== ihfA (Integration host factor subunit alpha) in Pseudomonas putida ==

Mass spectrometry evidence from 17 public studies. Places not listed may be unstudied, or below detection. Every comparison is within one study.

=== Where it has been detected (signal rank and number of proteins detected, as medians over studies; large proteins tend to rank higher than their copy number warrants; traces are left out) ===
cultured cells: no. 680 of 2000 (15 studies, middle half 560 to 810)

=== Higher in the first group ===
Pseudomonas putida KT2440 wild-type strain cultures; acetate vs glucose as carbon source: 1.7× (n=3)
Pseudomonas putida KT2440 cells in early exponential growth; 0.2 mM NaF vs no NaF in crcB deletion: 3.4× (n=3)

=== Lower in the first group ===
membrane-enriched fraction of cultured Pseudomonas putida BIRD-1 ΔaepXVW mutant cells; 2-aminoethylphosphonate as sole phosphorus source vs low phosphate: 3.3× (n=3)
engineered Pseudomonas putida KT2440 strain grown in M9 minimal medium; L-malate added to D-alanine vs D-alanine alone: 1.5× (n=3)
engineered Pseudomonas putida KT2440 strain grown in M9 minimal medium; p-coumarate added to D-alanine and L-malate vs D-alanine and L-malate alone: 1.6× (n=3)
Pseudomonas putida KT2440 strain HGL0496 cultured in M9 glucose medium; isoprenol vs no isoprenol: 1.5× (n=3)
Pseudomonas putida KT2440 strain HGL0500 cultured in M9 glucose medium; isoprenol vs no isoprenol: 1.9× (n=3)
Pseudomonas putida KT2440 strain HGL0638 cultured in M9 glucose medium; isoprenol vs no isoprenol: 4.6× (n=3)
genome-reduced Pseudomonas putida KT2440 SEM1.4 cells grown on acetate minimal medium; acetate-evolved clone vs parental strain, both grown in 100 mM acetate: 1.8× (n=4)